Caenorhabditis elegans CID domain-containing protein (cids-2)

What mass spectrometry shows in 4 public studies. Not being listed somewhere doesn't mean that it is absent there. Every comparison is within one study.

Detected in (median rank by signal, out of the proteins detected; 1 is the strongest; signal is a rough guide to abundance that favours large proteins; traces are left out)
* gonad	#1500 of 2500 (1 study)
* whole animal	#2700 of 4300 (1 study)
* young adult	#3600 of 5400 (1 study)

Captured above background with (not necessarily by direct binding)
* DAF-16::TurboID pull-down vs control line pull-down, wild-type background, in streptavidin pull-downs of biotinylated proteins from whole Caenorhabditis elegans animals: quantified only in DAF-16 wild type (n=3)
* DAF-16::TurboID pull-down in daf-2(e1370) vs control line pull-down, in streptavidin pull-downs of biotinylated proteins from whole Caenorhabditis elegans animals: quantified only in DAF-16 daf-2 (n=3)

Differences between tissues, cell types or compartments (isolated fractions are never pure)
* gonad vs intestine, tissue pooled from five worms, in Caenorhabditis elegans: quantified only in gonad, 5 worms (n=4)